Title: Tex261 (Protein TEX261) in Mus musculus

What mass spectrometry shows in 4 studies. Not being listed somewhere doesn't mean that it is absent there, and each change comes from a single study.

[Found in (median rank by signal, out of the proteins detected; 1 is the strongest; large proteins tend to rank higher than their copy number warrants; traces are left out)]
• microglia; no. 3800 of 7400 (1 study)
• thoracic aorta; no. 4200 of 7900 (1 study)
• primary neurons; no. 5600 of 9200 (1 study)
• spinal cord macrophages; no. 5500 of 8400 (1 study)

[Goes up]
• methyl beta-cyclodextrin (24 h) vs vehicle — membrane fraction of bone marrow cells from INR leukemic mice cultured ex vivo — 3.2-fold (n=3)